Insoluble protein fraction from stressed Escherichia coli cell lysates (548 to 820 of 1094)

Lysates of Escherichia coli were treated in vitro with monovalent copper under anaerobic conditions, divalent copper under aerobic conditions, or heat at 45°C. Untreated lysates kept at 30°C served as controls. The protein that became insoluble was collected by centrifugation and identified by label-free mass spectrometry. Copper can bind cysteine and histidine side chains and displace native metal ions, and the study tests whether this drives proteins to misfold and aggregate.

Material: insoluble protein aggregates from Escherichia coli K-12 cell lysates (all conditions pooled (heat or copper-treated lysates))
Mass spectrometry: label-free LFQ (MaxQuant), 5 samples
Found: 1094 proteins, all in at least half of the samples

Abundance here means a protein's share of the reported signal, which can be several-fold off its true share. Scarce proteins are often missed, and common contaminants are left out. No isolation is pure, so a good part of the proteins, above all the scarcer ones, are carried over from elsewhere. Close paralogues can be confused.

bamA [P0A940]: 100 ppm, annotated in: cell outer membrane; yceF [P0A729]: 100 ppm, found in 4 of 5, annotated in: cytoplasm; ypeA [P76539]: 100 ppm; argR [P0A6D0]: 100 ppm, found in 3 of 5, annotated in: cytoplasm; glpQ [P09394]: 100 ppm, annotated in: periplasm; ygfZ [P0ADE8]: 99 ppm, annotated in: cytoplasm; nfsA [P17117]: 99 ppm, found in 4 of 5; pyrF [P08244]: 98 ppm; dsdA [P00926]: 98 ppm; grxC [P0AC62]: 98 ppm.
nfsB [P38489]: 97 ppm, found in 4 of 5; ydeN [P77318]: 97 ppm; queE [P64554]: 97 ppm; fadR [P0A8V6]: 96 ppm, annotated in: cytoplasm; seqA [P0AFY8]: 95 ppm, annotated in: cytoplasm; clpP [P0A6G7]: 95 ppm, annotated in: cytoplasm; folD [P24186]: 95 ppm; speD [P0A7F6]: 95 ppm; argG [P0A6E4]: 95 ppm, found in 4 of 5, annotated in: cytoplasm; phoP [P23836]: 94 ppm, annotated in: cytoplasm.
ppsA [P23538]: 94 ppm; rbfA [P0A7G2]: 94 ppm, annotated in: cytoplasm; ydgH [P76177]: 94 ppm; modE [P0A9G8]: 94 ppm, found in 3 of 5, annotated in: cytoplasm; mtlD [P09424]: 93 ppm, found in 4 of 5; yfcZ [P0AD33]: 93 ppm, found in 4 of 5; ybeL [P0AAT9]: 92 ppm, found in 4 of 5; narJ [P0AF26]: 92 ppm, annotated in: cytoplasm; gloC [P75849]: 91 ppm; folA [P0ABQ4]: 91 ppm, found in 3 of 5.
eda [P0A955]: 91 ppm, annotated in: cytoplasm; rlmH [P0A8I8]: 91 ppm, annotated in: cytoplasm; garR [P0ABQ2]: 91 ppm; ribD [P25539]: 91 ppm; yjjI [P37342]: 90 ppm; ygeY [P65807]: 90 ppm, found in 3 of 5; lplA [P32099]: 90 ppm, found in 4 of 5, annotated in: cytoplasm; alr [P0A6B4]: 90 ppm, found in 3 of 5; pepQ [P21165]: 90 ppm; gpmB [P0A7A2]: 89 ppm, found in 4 of 5.
hxpA [P77625]: 89 ppm, found in 3 of 5; yfgM [P76576]: 89 ppm, annotated in: cell inner membrane; rihC [P22564]: 88 ppm, found in 3 of 5; alaC [P77434]: 88 ppm, annotated in: cytoplasm; darP [P0A8X0]: 88 ppm, annotated in: cytoplasm; glpR [P0ACL0]: 87 ppm; yceH [P29217]: 86 ppm, found in 4 of 5; usg [P08390]: 86 ppm; hybC [P0ACE0]: 86 ppm, annotated in: cell membrane; gutQ [P17115]: 85 ppm.
yfeX [P76536]: 85 ppm, annotated in: cytoplasm; elbB [P0ABU5]: 84 ppm; ydjA [P0ACY1]: 84 ppm; uspF [P37903]: 83 ppm; yqeB [Q46808]: 83 ppm; nirD [P0A9I8]: 83 ppm, found in 4 of 5, annotated in: cytoplasm; ptsG [P69786]: 83 ppm, annotated in: cell inner membrane; mukE [P22524]: 83 ppm, annotated in: cytoplasm and nucleoid; rodZ [P27434]: 82 ppm, annotated in: cell inner membrane; apt [P69503]: 82 ppm, annotated in: cytoplasm.
yceD [P0AB28]: 82 ppm; cmoB [P76291]: 82 ppm, found in 3 of 5; hupB [P0ACF4]: 81 ppm; mcrB [P15005]: 81 ppm; glgC [P0A6V1]: 80 ppm; mnmE [P25522]: 80 ppm, found in 4 of 5, annotated in: cytoplasm; panC [P31663]: 79 ppm, annotated in: cytoplasm; rlmG [P42596]: 79 ppm, annotated in: cytoplasm; tmaR [P0A8M6]: 79 ppm, annotated in: cytoplasm; dnaA [P03004]: 79 ppm, annotated in: cytoplasm and nucleoid.
ribF [P0AG40]: 78 ppm; ftnA [P0A998]: 78 ppm, annotated in: cytoplasm; yidC [P25714]: 77 ppm, annotated in: cell inner membrane; luxS [P45578]: 77 ppm; zapA [P0ADS2]: 77 ppm, found in 4 of 5, annotated in: cytoplasm; waaF [P37692]: 76 ppm; ansB [P00805]: 76 ppm, annotated in: periplasm; tolB [P0A855]: 76 ppm, annotated in: periplasm; fabY [P0ADQ2]: 75 ppm; yibF [P0ACA1]: 74 ppm, found in 4 of 5.
fldA [P61949]: 74 ppm; pyrE [P0A7E3]: 74 ppm, found in 4 of 5; zapB [P0AF36]: 74 ppm, found in 4 of 5, annotated in: cytoplasm; mglA [P0AAG8]: 74 ppm, annotated in: cell inner membrane; ttcA [P76055]: 74 ppm, found in 4 of 5, annotated in: cytoplasm; sdaB [P30744]: 73 ppm; damX [P11557]: 72 ppm, annotated in: cell inner membrane; hcxB [P30178]: 72 ppm, found in 3 of 5; mioC [P03817]: 72 ppm; glnH [P0AEQ3]: 71 ppm, annotated in: periplasm.
amiA [P36548]: 70 ppm, found in 3 of 5, annotated in: periplasm; asnA [P00963]: 70 ppm, annotated in: cytoplasm; yheS [P63389]: 69 ppm, found in 4 of 5; glpX [P0A9C9]: 69 ppm, annotated in: cytoplasm; panB [P31057]: 69 ppm, annotated in: cytoplasm; rlmM [P0ADR6]: 69 ppm, annotated in: cytoplasm; cmk [P0A6I0]: 69 ppm, annotated in: cytoplasm; rimJ [P0A948]: 69 ppm, annotated in: cytoplasm; trmA [P23003]: 69 ppm, found in 3 of 5; nagE [P09323]: 69 ppm, annotated in: cell inner membrane.
yejK [P33920]: 68 ppm, annotated in: cytoplasm and nucleoid; secD [P0AG90]: 68 ppm, annotated in: cell inner membrane; nadE [P18843]: 68 ppm; wbbK [P37751]: 68 ppm, annotated in: cell inner membrane; pepT [P29745]: 67 ppm, annotated in: cytoplasm; ddlA [P0A6J8]: 67 ppm, annotated in: cytoplasm; mtlA [P00550]: 67 ppm, annotated in: cell inner membrane; aldB [P37685]: 67 ppm, found in 3 of 5; ddlB [P07862]: 67 ppm, annotated in: cytoplasm; asnB [P22106]: 66 ppm, found in 4 of 5.
mrp [P0AF08]: 66 ppm; cmoA [P76290]: 66 ppm; exuR [P0ACL2]: 65 ppm, found in 4 of 5; uvrD [P03018]: 65 ppm; trxB [P0A9P4]: 64 ppm, annotated in: cytoplasm; ybiU [P75791]: 64 ppm, found in 3 of 5; rpoN [P24255]: 64 ppm, found in 3 of 5; rnt [P30014]: 63 ppm, found in 3 of 5; btuE [P06610]: 63 ppm, annotated in: periplasm; rffH [P61887]: 62 ppm.
dnaB [P0ACB0]: 62 ppm; mgsA [P0A731]: 62 ppm, annotated in: cytoplasm; ptsN [P69829]: 62 ppm, annotated in: cytoplasm; secY [P0AGA2]: 61 ppm, annotated in: cell inner membrane; potD [P0AFK9]: 61 ppm, annotated in: periplasm; serB [P0AGB0]: 60 ppm; rluF [P32684]: 60 ppm; dlsT [P42628]: 60 ppm, found in 3 of 5, annotated in: cell inner membrane; ligA [P15042]: 59 ppm; hdeA [P0AES9]: 59 ppm, found in 4 of 5, annotated in: periplasm.
cfa [P0A9H7]: 59 ppm, found in 4 of 5, annotated in: cytoplasm; fadB [P21177]: 58 ppm; serC [P23721]: 58 ppm, annotated in: cytoplasm; sdaA [P16095]: 58 ppm, found in 3 of 5; rppH [P0A776]: 58 ppm, found in 4 of 5; gltD [P09832]: 57 ppm, found in 4 of 5; rluD [P33643]: 57 ppm, found in 4 of 5, annotated in: cytoplasm; rng [P0A9J0]: 57 ppm, annotated in: cytoplasm and cell inner membrane; aroA [P0A6D3]: 56 ppm, found in 4 of 5, annotated in: cytoplasm; metC [P06721]: 56 ppm, found in 3 of 5, annotated in: cytoplasm.
yheO [P64624]: 55 ppm, found in 4 of 5; ubiF [P75728]: 55 ppm, annotated in: cytoplasm; lpxA [P0A722]: 55 ppm, annotated in: cytoplasm; ycbZ [P75867]: 55 ppm; pdxI [P25906]: 55 ppm, found in 4 of 5; ghrB [P37666]: 55 ppm, annotated in: cytoplasm; deoC [P0A6L0]: 55 ppm, annotated in: cytoplasm; pxpC [P75745]: 55 ppm; manA [P00946]: 54 ppm, annotated in: cytoplasm; glnD [P27249]: 54 ppm, found in 4 of 5.
folC [P08192]: 54 ppm; ispB [P0AD57]: 54 ppm; tehB [P25397]: 54 ppm, annotated in: cytoplasm; cysE [P0A9D4]: 54 ppm, annotated in: cytoplasm; hslV [P0A7B8]: 54 ppm, annotated in: cytoplasm; rpiA [P0A7Z0]: 53 ppm, found in 4 of 5; ygiF [P30871]: 53 ppm; nadK [P0A7B3]: 53 ppm, annotated in: cytoplasm; sbcB [P04995]: 53 ppm, found in 3 of 5; fucO [P0A9S1]: 53 ppm.
zapD [P36680]: 53 ppm, annotated in: cytoplasm; yfaY [P77808]: 53 ppm, found in 4 of 5; rsfS [P0AAT6]: 53 ppm, annotated in: cytoplasm; rluC [P0AA39]: 53 ppm, found in 4 of 5; birA [P06709]: 53 ppm, found in 3 of 5; potA [P69874]: 52 ppm, annotated in: cell inner membrane; rpoS [P13445]: 52 ppm, annotated in: cytoplasm; frdB [P0AC47]: 52 ppm, found in 4 of 5, annotated in: cell inner membrane; maa [P77791]: 52 ppm, found in 4 of 5; surA [P0ABZ6]: 51 ppm, annotated in: periplasm.
moaB [P0AEZ9]: 51 ppm, found in 4 of 5; ribC [P0AFU8]: 51 ppm; lysC [P08660]: 51 ppm; carA [P0A6F1]: 51 ppm, found in 3 of 5; wzzB [P76372]: 50 ppm, annotated in: cell inner membrane; tolC [P02930]: 50 ppm, annotated in: cell outer membrane; ybjQ [P0A8C1]: 50 ppm; prc [P23865]: 50 ppm, annotated in: cell inner membrane; katG [P13029]: 50 ppm; poxB [P07003]: 50 ppm, found in 4 of 5, annotated in: cell inner membrane.
nfo [P0A6C1]: 49 ppm; fadA [P21151]: 49 ppm, annotated in: cytoplasm; malM [P03841]: 49 ppm, annotated in: periplasm; acs [P27550]: 49 ppm, found in 4 of 5; gppA [P25552]: 49 ppm, found in 3 of 5; fnr [P0A9E5]: 48 ppm, annotated in: cytoplasm; yjaG [P32680]: 48 ppm, found in 3 of 5; rlmJ [P37634]: 48 ppm, found in 4 of 5; ybjI [P75809]: 48 ppm, found in 3 of 5; ychJ [P37052]: 48 ppm.
engB [P0A6P7]: 48 ppm; entB [P0ADI4]: 48 ppm, annotated in: cytoplasm; glgA [P0A6U8]: 48 ppm, found in 4 of 5; ubiD [P0AAB4]: 47 ppm, found in 3 of 5, annotated in: cell membrane; manY [P69801]: 46 ppm, annotated in: cell inner membrane; ydjF [P77721]: 46 ppm, found in 3 of 5; dhaK [P76015]: 46 ppm, found in 4 of 5; elaA [P0AEH3]: 46 ppm, found in 4 of 5; dapF [P0A6K1]: 46 ppm, annotated in: cytoplasm; cysS [P21888]: 45 ppm, annotated in: cytoplasm.
truD [Q57261]: 45 ppm, found in 4 of 5; ybiS [P0AAX8]: 45 ppm, annotated in: periplasm; ycbJ [P0AB03]: 45 ppm; ispA [P22939]: 45 ppm, found in 4 of 5, annotated in: cytoplasm; dld [P06149]: 45 ppm, annotated in: cell inner membrane; rlmD [P55135]: 45 ppm, found in 3 of 5; dcm [P0AED9]: 45 ppm, found in 3 of 5; syd [P0A8U0]: 44 ppm, found in 4 of 5, annotated in: cell inner membrane; ubiK [Q46868]: 44 ppm, annotated in: cytoplasm; yiaF [P0ADK0]: 44 ppm.
aceA [P0A9G6]: 44 ppm, found in 4 of 5; yadG [P36879]: 44 ppm; fmt [P23882]: 44 ppm; dapE [P0AED7]: 43 ppm, found in 3 of 5; mprA [P0ACR9]: 43 ppm; ycfH [P0AFQ7]: 43 ppm, found in 3 of 5; dmsA [P18775]: 43 ppm, found in 4 of 5, annotated in: cell membrane; degP [P0C0V0]: 43 ppm, annotated in: cell inner membrane; nuoE [P0AFD1]: 43 ppm, found in 4 of 5; ispH [P62623]: 42 ppm, found in 4 of 5.
coaBC [P0ABQ0]: 42 ppm, found in 3 of 5; selA [P0A821]: 42 ppm, found in 3 of 5, annotated in: cytoplasm; ygfK [Q46811]: 42 ppm, found in 3 of 5; lamB [P02943]: 42 ppm, annotated in: cell outer membrane; uxaC [P0A8G3]: 41 ppm, found in 4 of 5; secG [P0AG99]: 41 ppm, annotated in: cell inner membrane; waaG [P25740]: 41 ppm, found in 3 of 5, annotated in: cell inner membrane; yqaB [P77475]: 41 ppm, found in 4 of 5; rspR [P0ACM2]: 41 ppm; cysB [P0A9F3]: 41 ppm, annotated in: cytoplasm.
pal [P0A912]: 41 ppm, found in 4 of 5, annotated in: cell outer membrane; glnE [P30870]: 41 ppm, found in 3 of 5; entF [P11454]: 40 ppm, found in 3 of 5, annotated in: cytoplasm; hemN [P32131]: 40 ppm, found in 3 of 5, annotated in: cytoplasm; ilvE [P0AB80]: 40 ppm; tsaD [P05852]: 40 ppm, annotated in: cytoplasm; pyrD [P0A7E1]: 39 ppm, annotated in: cell membrane; ltaE [P75823]: 39 ppm, found in 4 of 5; murE [P22188]: 39 ppm, found in 4 of 5, annotated in: cytoplasm; rbsC [P0AGI1]: 38 ppm, found in 4 of 5, annotated in: cell inner membrane.
rep [P09980]: 38 ppm; zapG [P0ADW3]: 38 ppm, annotated in: cell inner membrane; uvrC [P0A8G0]: 38 ppm, annotated in: cytoplasm; gshB [P04425]: 38 ppm; agp [P19926]: 38 ppm, annotated in: periplasm; talA [P0A867]: 37 ppm, found in 3 of 5, annotated in: cytoplasm; dnaN [P0A988]: 37 ppm, annotated in: cytoplasm; xseB [P0A8G9]: 37 ppm, found in 4 of 5, annotated in: cytoplasm; purM [P08178]: 37 ppm, annotated in: cytoplasm; yrdA [P0A9W9]: 37 ppm, found in 3 of 5.
ppsR [P0A8A4]: 37 ppm; yeeN [P0A8A2]: 36 ppm, annotated in: cytoplasm; moeA [P12281]: 36 ppm, found in 3 of 5; degQ [P39099]: 36 ppm, found in 4 of 5, annotated in: periplasm; proA [P07004]: 36 ppm, found in 3 of 5, annotated in: cytoplasm; yebC [P0A8A0]: 36 ppm, found in 3 of 5, annotated in: cytoplasm; yhbY [P0AGK4]: 35 ppm, found in 3 of 5, annotated in: cytoplasm; gloB [P0AC84]: 35 ppm, found in 3 of 5; murI [P22634]: 35 ppm; msrC [P76270]: 35 ppm, found in 3 of 5.
gpt [P0A9M5]: 35 ppm, annotated in: cell inner membrane; aroK [P0A6D7]: 35 ppm, found in 4 of 5, annotated in: cytoplasm; yejG [P0AD21]: 34 ppm, found in 4 of 5; glmU [P0ACC7]: 34 ppm, found in 4 of 5, annotated in: cytoplasm; kdsB [P04951]: 34 ppm, annotated in: cytoplasm; mlaF [P63386]: 33 ppm, annotated in: cell inner membrane; ridA [P0AF93]: 33 ppm, found in 4 of 5, annotated in: cytoplasm; cytR [P0ACN7]: 33 ppm, found in 4 of 5; rlmB [P63177]: 33 ppm, found in 3 of 5, annotated in: cytoplasm; dapB [P04036]: 33 ppm, found in 4 of 5, annotated in: cytoplasm.
ftsE [P0A9R7]: 33 ppm, annotated in: cell inner membrane; hflD [P25746]: 33 ppm, annotated in: cytoplasm and cell inner membrane; eco [P23827]: 32 ppm, annotated in: periplasm.